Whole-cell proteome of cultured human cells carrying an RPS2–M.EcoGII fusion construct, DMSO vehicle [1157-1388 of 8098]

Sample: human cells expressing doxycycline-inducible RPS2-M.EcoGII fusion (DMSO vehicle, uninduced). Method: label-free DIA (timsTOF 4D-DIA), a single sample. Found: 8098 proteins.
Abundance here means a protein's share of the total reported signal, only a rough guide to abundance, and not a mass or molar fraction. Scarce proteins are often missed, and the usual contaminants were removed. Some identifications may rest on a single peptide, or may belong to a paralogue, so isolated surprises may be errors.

| gene name | protein name | amount (ppm) |
| --- | --- | --- |
| CSTF1 | Cleavage stimulation factor subunit 1 | 160 |
| CHMP5 | Charged multivesicular body protein 5 | 160 |
| ZFAND6 | AN1-type zinc finger protein 6 | 160 |
| RFC4 | Replication factor C subunit 4 | 160 |
| NDUFB9 | NADH dehydrogenase [ubiquinone] 1 beta subcomplex subunit 9 | 160 |
| IGF2BP3 | Insulin-like growth factor 2 mRNA-binding protein 3 | 160 |
| AFDN | Afadin | 160 |
| PTPN1 | Tyrosine-protein phosphatase non-receptor type 1 | 160 |
| SAR1B/SAR1A | Small COPII coat GTPase SAR1B | 160 |
| CYFIP1 | Cytoplasmic FMR1-interacting protein 1 | 160 |
| GFPT1 | Glutamine--fructose-6-phosphate aminotransferase [isomerizing] 1 | 160 |
| XRN2 | 5'-3' exoribonuclease 2 | 160 |
| ATXN10 | Ataxin-10 | 160 |
| MT-CO2 | Cytochrome c oxidase subunit 2 | 160 |
| RFC3 | Replication factor C subunit 3 | 160 |
| KIF5C/KIF5B/KIF5A | Kinesin heavy chain isoform 5C | 160 |
| RBM25 | RNA-binding protein 25 | 160 |
| BOP1 | Ribosome biogenesis protein BOP1 | 160 |
| MRTO4 | mRNA turnover protein 4 homolog | 160 |
| OCIAD1 | OCIA domain-containing protein 1 | 160 |
| TOMM40 | Mitochondrial import receptor subunit TOM40 homolog | 160 |
| RPRD1B | Regulation of nuclear pre-mRNA domain-containing protein 1B | 160 |
| PDCD10 | Programmed cell death protein 10 | 160 |
| RANBP9 | Ran-binding protein 9 | 160 |
| CUL1 | Cullin-1 | 160 |
| RBM26 | RNA-binding protein 26 | 160 |
| NUP214 | Nuclear pore complex protein Nup214 | 160 |
| PPP1R7 | Protein phosphatase 1 regulatory subunit 7 | 160 |
| ACIN1 | Apoptotic chromatin condensation inducer in the nucleus | 160 |
| ANP32CP/ANP32A | Putative uncharacterized protein ANP32CP | 160 |
| LRRC47 | Leucine-rich repeat-containing protein 47 | 160 |
| PPIF/PPIE | Peptidyl-prolyl cis-trans isomerase F, mitochondrial | 160 |
| LUC7L | Putative RNA-binding protein Luc7-like 1 | 160 |
| ZNF598 | E3 ubiquitin-protein ligase ZNF598 | 160 |
| RAD23A | UV excision repair protein RAD23 homolog A | 150 |
| SNRNP40 | U5 small nuclear ribonucleoprotein 40 kDa protein | 150 |
| COASY | Bifunctional coenzyme A synthase | 150 |
| DCTN3 | Dynactin subunit 3 | 150 |
| NOB1 | RNA-binding protein NOB1 | 150 |
| SLC29A1 | Equilibrative nucleoside transporter 1 | 150 |
| CHMP2A | Charged multivesicular body protein 2a | 150 |
| RAD50 | DNA repair protein RAD50 | 150 |
| SPCS2 | Signal peptidase complex subunit 2 | 150 |
| FOXK1 | Forkhead box protein K1 | 150 |
| TMED5 | Transmembrane emp24 domain-containing protein 5 | 150 |
| PPP2R2A | Serine/threonine-protein phosphatase 2A 55 kDa regulatory subunit B alpha isoform | 150 |
| GNL2 | Nucleolar GTP-binding protein 2 | 150 |
| HMGA2 | High mobility group protein HMGI-C | 150 |
| PDS5A | Sister chromatid cohesion protein PDS5 homolog A | 150 |
| FKBP5 | Peptidyl-prolyl cis-trans isomerase FKBP5 | 150 |
| DHCR24 | Delta(24)-sterol reductase | 150 |
| MRPL15 | Large ribosomal subunit protein uL15m | 150 |
| PYCR1 | Pyrroline-5-carboxylate reductase 1, mitochondrial | 150 |
| ENY2 | Transcription and mRNA export factor ENY2 | 150 |
| GSTK1 | Glutathione S-transferase kappa 1 | 150 |
| AARS2 | Alanine--tRNA ligase, mitochondrial | 150 |
| FBXO22 | F-box only protein 22 | 150 |
| OGA | Protein O-GlcNAcase | 150 |
| RPL38 | Large ribosomal subunit protein eL38 | 150 |
| GNS | N-acetylglucosamine-6-sulfatase | 150 |
| DHRS4/DHRS4L1 | Dehydrogenase/reductase SDR family member 4 | 150 |
| SNX27 | Sorting nexin-27 | 150 |
| DDX56 | Probable ATP-dependent RNA helicase DDX56 | 150 |
| CKAP4 | Cytoskeleton-associated protein 4 | 150 |
| NUP155 | Nuclear pore complex protein Nup155 | 150 |
| SCYL2 | SCY1-like protein 2 | 150 |
| COA3 | Cytochrome c oxidase assembly factor 3 homolog, mitochondrial | 150 |
| CHTOP | Chromatin target of PRMT1 protein | 150 |
| QTRT1 | Queuine tRNA-ribosyltransferase catalytic subunit 1 | 150 |
| ATP5PB | ATP synthase peripheral stalk subunit b, mitochondrial | 150 |
| SDHA | Succinate dehydrogenase [ubiquinone] flavoprotein subunit, mitochondrial | 150 |
| WDR43 | WD repeat-containing protein 43 | 150 |
| CARM1 | Histone-arginine methyltransferase CARM1 | 150 |
| EXOSC5 | Exosome complex component RRP46 | 150 |
| FSD1 | Fibronectin type III and SPRY domain-containing protein 1 | 150 |
| CHERP | Calcium homeostasis endoplasmic reticulum protein | 150 |
| SNX9 | Sorting nexin-9 | 150 |
| VAMP1/VAMP3/VAMP2 | Vesicle-associated membrane protein 1 | 150 |
| ANXA11 | Annexin A11 | 150 |
| SCP2 | Sterol carrier protein 2 | 150 |
| AP3B2/AP3B1 | AP-3 complex subunit beta-2 | 150 |
| RPS6KA2/RPS6KA1/RPS6KA3/… | Ribosomal protein S6 kinase alpha-2 | 150 |
| RPL22L1 | Ribosomal protein eL22-like | 150 |
| POLDIP3 | Polymerase delta-interacting protein 3 | 150 |
| PWP1 | Periodic tryptophan protein 1 homolog | 150 |
| SEC23IP | SEC23-interacting protein | 150 |
| DCTN4 | Dynactin subunit 4 | 150 |
| NCAPD2 | Condensin complex subunit 1 | 150 |
| SRRM2 | Serine/arginine repetitive matrix protein 2 | 150 |
| YTHDF3 | YTH domain-containing family protein 3 | 150 |
| BTF3 | Transcription factor BTF3 | 150 |
| NRAS/HRAS | GTPase NRas | 150 |
| NUP54 | Nucleoporin p54 | 150 |
| NDUFA9 | NADH dehydrogenase [ubiquinone] 1 alpha subcomplex subunit 9, mitochondrial | 150 |
| ACBD3 | Golgi resident protein GCP60 | 150 |
| SMC3 | Structural maintenance of chromosomes protein 3 | 150 |
| ERP44 | Endoplasmic reticulum resident protein 44 | 150 |
| COPS6 | COP9 signalosome complex subunit 6 | 150 |
| RPF2 | Ribosome production factor 2 homolog | 150 |
| CNDP2 | Cytosolic non-specific dipeptidase | 150 |
| ACTL6A | Actin-like protein 6A | 150 |
| NDUFA2 | NADH dehydrogenase [ubiquinone] 1 alpha subcomplex subunit 2 | 150 |
| ZNF346 | Zinc finger protein 346 | 150 |
| F11R | Junctional adhesion molecule A | 150 |
| PTK7 | Inactive tyrosine-protein kinase 7 | 140 |
| ACACA | Acetyl-CoA carboxylase 1 | 140 |
| SRSF10 | Serine/arginine-rich splicing factor 10 | 140 |
| TFRC | Transferrin receptor protein 1 | 140 |
| SNRPA | U1 small nuclear ribonucleoprotein A | 140 |
| EXOSC4 | Exosome complex component RRP41 | 140 |
| TOMM22 | Mitochondrial import receptor subunit TOM22 homolog | 140 |
| DNAJA2 | DnaJ homolog subfamily A member 2 | 140 |
| CHMP3 | Charged multivesicular body protein 3 | 140 |
| RAB8A/RAB8B | Ras-related protein Rab-8A | 140 |
| YTHDF2 | YTH domain-containing family protein 2 | 140 |
| RNH1 | Ribonuclease inhibitor | 140 |
| RRP9 | U3 small nucleolar RNA-interacting protein 2 | 140 |
| MRPS7 | Small ribosomal subunit protein uS7m | 140 |
| DDX41 | Probable ATP-dependent RNA helicase DDX41 | 140 |
| DNAJA3 | DnaJ homolog subfamily A member 3, mitochondrial | 140 |
| ARFGAP1 | ADP-ribosylation factor GTPase-activating protein 1 | 140 |
| TSN | Translin | 140 |
| PHC2 | Polyhomeotic-like protein 2 | 140 |
| NCK1 | SH2/SH3 adapter protein NCK1 | 140 |
| CBX3 | Chromobox protein homolog 3 | 140 |
| PHF6 | PHD finger protein 6 | 140 |
| FSCN1 | Fascin | 140 |
| ZFPL1 | Zinc finger protein-like 1 | 140 |
| UBE2D2/UBE2D3 | Ubiquitin-conjugating enzyme E2 D2 | 140 |
| PTPRF | Receptor-type tyrosine-protein phosphatase F | 140 |
| ZC3HAV1L | Zinc finger CCCH-type antiviral protein 1-like | 140 |
| UBE2O | (E3-independent) E2 ubiquitin-conjugating enzyme | 140 |
| AFG3L2 | Mitochondrial inner membrane m-AAA protease component AFG3L2 | 140 |
| LTV1 | Protein LTV1 homolog | 140 |
| HIBCH | 3-hydroxyisobutyryl-CoA hydrolase, mitochondrial | 140 |
| SCCPDH | Saccharopine dehydrogenase-like oxidoreductase | 140 |
| LNPK | Endoplasmic reticulum junction formation protein lunapark | 140 |
| TMED7 | Transmembrane emp24 domain-containing protein 7 | 140 |
| IARS2 | Isoleucine--tRNA ligase, mitochondrial | 140 |
| RTRAF | RNA transcription, translation and transport factor protein | 140 |
| SEPTIN7 | Septin-7 | 140 |
| PAPSS1 | Bifunctional 3'-phosphoadenosine 5'-phosphosulfate synthase 1 | 140 |
| WDR75 | WD repeat-containing protein 75 | 140 |
| PLAA | Phospholipase A-2-activating protein | 140 |
| PSME2 | Proteasome activator complex subunit 2 | 140 |
| USO1 | General vesicular transport factor p115 | 140 |
| STT3B | Dolichyl-diphosphooligosaccharide--protein glycosyltransferase subunit STT3B | 140 |
| AKR7A2 | Aflatoxin B1 aldehyde reductase member 2 | 140 |
| PDLIM1 | PDZ and LIM domain protein 1 | 140 |
| PALS2 | Protein PALS2 | 140 |
| GALM | Galactose mutarotase | 140 |
| GINS1 | DNA replication complex GINS protein PSF1 | 140 |
| SLC25A11 | Mitochondrial 2-oxoglutarate/malate carrier protein | 140 |
| TLE1/TLE4/TLE2/… | Transducin-like enhancer protein 1 | 140 |
| ACP2 | Lysosomal acid phosphatase | 140 |
| HECTD1 | E3 ubiquitin-protein ligase HECTD1 | 140 |
| SRP72 | Signal recognition particle subunit SRP72 | 140 |
| S100A13 | Protein S100-A13 | 140 |
| SLC25A13 | Electrogenic aspartate/glutamate antiporter SLC25A13, mitochondrial | 140 |
| ARIH1 | E3 ubiquitin-protein ligase ARIH1 | 140 |
| PGRMC2 | Membrane-associated progesterone receptor component 2 | 140 |
| SEH1L | Nucleoporin SEH1 | 140 |
| IVD | Isovaleryl-CoA dehydrogenase, mitochondrial | 140 |
| NUP160 | Nuclear pore complex protein Nup160 | 140 |
| NAPA | Alpha-soluble NSF attachment protein | 140 |
| NIP7 | 60S ribosome subunit biogenesis protein NIP7 homolog | 140 |
| GMPPA | Mannose-1-phosphate guanylyltransferase regulatory subunit alpha | 140 |
| UGGT1 | UDP-glucose:glycoprotein glucosyltransferase 1 | 140 |
| GTF3C5 | General transcription factor 3C polypeptide 5 | 140 |
| TXNDC5 | Thioredoxin domain-containing protein 5 | 140 |
| ARPC1A | Actin-related protein 2/3 complex subunit 1A | 140 |
| ERAL1 | GTPase Era, mitochondrial | 140 |
| TXLNA | Alpha-taxilin | 140 |
| DDX50 | ATP-dependent RNA helicase DDX50 | 140 |
| EHD1/EHD3 | EH domain-containing protein 1 | 140 |
| LYN | Tyrosine-protein kinase Lyn | 140 |
| XPNPEP1 | Xaa-Pro aminopeptidase 1 | 140 |
| ALYREF | THO complex subunit 4 | 140 |
| USP14 | Ubiquitin carboxyl-terminal hydrolase 14 | 140 |
| ATP6V1D | V-type proton ATPase subunit D | 140 |
| SULT1A1/SULT1A2/SULT1A3/… | Sulfotransferase 1A1 | 140 |
| DNAJB11 | DnaJ homolog subfamily B member 11 | 140 |
| ARL6IP4 | ADP-ribosylation factor-like protein 6-interacting protein 4 | 140 |
| MINDY3 | Ubiquitin carboxyl-terminal hydrolase MINDY-3 | 130 |
| NDUFS5 | NADH dehydrogenase [ubiquinone] iron-sulfur protein 5 | 130 |
| MESD | LRP chaperone MESD | 130 |
| LRRC40 | Leucine-rich repeat-containing protein 40 | 130 |
| SLC25A10 | Mitochondrial dicarboxylate carrier | 130 |
| DTYMK | Thymidylate kinase | 130 |
| GLUL | Glutamine synthetase | 130 |
| PLS1 | Plastin-1 | 130 |
| AKR1E2 | 1,5-anhydro-D-fructose reductase | 130 |
| GYS1 | Glycogen [starch] synthase, muscle | 130 |
| PAPOLA/PAPOLB | Poly(A) polymerase alpha | 130 |
| SCRIB | Protein scribble homolog | 130 |
| NSDHL | Sterol-4-alpha-carboxylate 3-dehydrogenase, decarboxylating | 130 |
| TWF1/TWF2 | Twinfilin-1 | 130 |
| METAP2 | Methionine aminopeptidase 2 | 130 |
| PIN1 | Peptidyl-prolyl cis-trans isomerase NIMA-interacting 1 | 130 |
| SLC7A5 | Large neutral amino acids transporter small subunit 1 | 130 |
| NDUFB11 | NADH dehydrogenase [ubiquinone] 1 beta subcomplex subunit 11, mitochondrial | 130 |
| SNX5 | Sorting nexin-5 | 130 |
| MRPS34 | Small ribosomal subunit protein mS34 | 130 |
| MPG | DNA-3-methyladenine glycosylase | 130 |
| BMS1 | Ribosome biogenesis protein BMS1 homolog | 130 |
| SUCLA2 | Succinate--CoA ligase [ADP-forming] subunit beta, mitochondrial | 130 |
| RO60 | RNA-binding protein RO60 | 130 |
| MTCH1 | Mitochondrial carrier homolog 1 | 130 |
| TUBB2A/TUBB2B | Tubulin beta-2A chain | 130 |
| VPS25 | Vacuolar protein-sorting-associated protein 25 | 130 |
| ARPC3 | Actin-related protein 2/3 complex subunit 3 | 130 |
| SEC13 | Protein SEC13 homolog | 130 |
| DNAAF10 | Dynein axonemal assembly factor 10 | 130 |
| RAB21 | Ras-related protein Rab-21 | 130 |
| SMARCE1 | SWI/SNF-related matrix-associated actin-dependent regulator of chromatin subfamily E member 1 | 130 |
| LARP1 | La-related protein 1 | 130 |
| NUFIP2 | FMR1-interacting protein NUFIP2 | 130 |
| PLOD3 | Multifunctional procollagen lysine hydroxylase and glycosyltransferase LH3 | 130 |
| NIPSNAP1 | Protein NipSnap homolog 1 | 130 |
| SCAMP3 | Secretory carrier-associated membrane protein 3 | 130 |
| AHCYL1 | S-adenosylhomocysteine hydrolase-like protein 1 | 130 |
| ADD1 | Alpha-adducin | 130 |
| CUL4B | Cullin-4B | 130 |
| STXBP3 | Syntaxin-binding protein 3 | 130 |
| RCL1 | RNA 3'-terminal phosphate cyclase-like protein | 130 |
| CLINT1 | Clathrin interactor 1 | 130 |
| MTA1 | Metastasis-associated protein MTA1 | 130 |
| MYO1B | Unconventional myosin-Ib | 130 |
| CCDC86 | Coiled-coil domain-containing protein 86 | 130 |
| TOR1AIP2 | Torsin-1A-interacting protein 2 | 130 |
| PRKACB/PRKACA | cAMP-dependent protein kinase catalytic subunit beta | 130 |
| PYGM/PYGB | Glycogen phosphorylase, muscle form | 130 |